**Two-component response regulator, ParR (parR) in Pseudomonas aeruginosa**

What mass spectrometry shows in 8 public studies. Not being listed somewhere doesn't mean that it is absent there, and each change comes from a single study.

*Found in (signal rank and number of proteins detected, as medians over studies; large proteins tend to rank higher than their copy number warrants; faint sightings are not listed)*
cultured cells — rank 1900 of 3500 (6 studies, 1200 to 2300)
cultured cells (Pseudomonas aeruginosa with Pseudomonas phage WCHPA-P1) — rank 2100 of 3400 (1 study)
cultured cells (Pseudomonas aeruginosa with Pseudomonas phage phiKZ) — rank 2100 of 3300 (1 study)

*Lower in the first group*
oxaborole-resistant mutant 5 vs wild type [Pseudomonas aeruginosa cultured in LB medium to early stationary phase]: 2× (n=4)
oxaborole-resistant mutant 10 vs wild type [Pseudomonas aeruginosa cultured in LB medium to early stationary phase]: 2.2× (n=4)